== Homo sapiens CARMIL3 – Capping protein, Arp2/3 and myosin-I linker protein 3 ==

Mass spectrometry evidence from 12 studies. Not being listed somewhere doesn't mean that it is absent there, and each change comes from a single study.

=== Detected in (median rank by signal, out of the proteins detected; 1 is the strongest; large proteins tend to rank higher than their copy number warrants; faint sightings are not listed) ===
- iPSC-derived cortical neurons	#2000 of 4600 (1 study)
- iPSC-derived neurons	#3600 of 7500 (2 studies, 3200 to 4000)
- cortical organoids	#3600 of 6100 (1 study)
- iPSC-derived dopaminergic neurons	#4900 of 8800 (1 study)

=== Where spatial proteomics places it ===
- nucleus (UniProt gives cytoplasm and cell membrane)	NCI-H2009 cells
- plasma membrane	iNeurons

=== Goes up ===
- cortical organoids (IDMA medium) vs undifferentiated iPSCs — 10-week cortical organoids differentiated from human induced pluripotent stem cells vs human induced pluripotent stem cells (UCLiOO017-A-1 line) — quantified only in IDMA organoid (n=3)
- day 4 vs day 0 of neuronal differentiation — H9 human embryonic stem cells differentiating into induced neurons by NGN2 induction — 3.1× (n=2)
- day 6 vs day 0 of neuronal differentiation — H9 human embryonic stem cells differentiating into induced neurons by NGN2 induction — 3.8× (n=2)
- day 8 vs day 0 of neuronal differentiation — H9 human embryonic stem cells differentiating into induced neurons by NGN2 induction — 4.7× (n=2)
- day 10 vs day 0 of neuronal differentiation — H9 human embryonic stem cells differentiating into induced neurons by NGN2 induction — 5.1× (n=2)
- day 12 vs day 0 of neuronal differentiation — H9 human embryonic stem cells differentiating into induced neurons by NGN2 induction — 5.9× (n=2)
- 9 days of differentiation vs undifferentiated iPSCs — human iPSC-derived NGN2-induced glial-free excitatory neurons (igNeurons) differentiated from iPSCs — quantified only in Day 9 (n=3)
- day 15 vs day 9 of differentiation — human iPSC-derived NGN2-induced glial-free excitatory neurons (igNeurons) differentiated from iPSCs — 1.7× (n=3)
- day 40 neurons vs undifferentiated iPSCs — human iPSC-derived NGN2-induced glial-free excitatory neurons (igNeurons) differentiated from iPSCs — quantified only in Day 40 (n=3)
- day 7 of neuronal induction vs undifferentiated iPSCs — human iPSC-derived cells carrying doxycycline-inducible NGN2, cultured feeder-free — quantified only in Day 7 neurons (n=3)
- day 14 of neuronal induction vs undifferentiated iPSCs — human iPSC-derived cells carrying doxycycline-inducible NGN2, cultured feeder-free — quantified only in Day 14 neurons (n=3)
- day 3 of neuronal differentiation vs undifferentiated iPSCs — human KOLF2.1J iPSCs differentiated into neurons in culture — 100× (n=5)
- day 7 of neuronal differentiation vs undifferentiated iPSCs — human KOLF2.1J iPSCs differentiated into neurons in culture — 460× (n=5)
- day 10 of neuronal differentiation vs undifferentiated iPSCs — human KOLF2.1J iPSCs differentiated into neurons in culture — 690× (n=5)
- day 14 of neuronal differentiation vs undifferentiated iPSCs — human KOLF2.1J iPSCs differentiated into neurons in culture — 1100× (n=5); this study has 2 more such comparisons
- day 60 vs day 40 — intact dorsal forebrain-enriched telencephalic organoids grown from human H9 embryonic stem cells — 1.8× (n=3)

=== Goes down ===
- day 120 vs day 40 in hSYN1::dTomato+ neurons — hSYN1::dTomato-positive cells FACS-sorted from telencephalic organoids grown from human H9 dual reporter stem cells — 1.7× (n=3)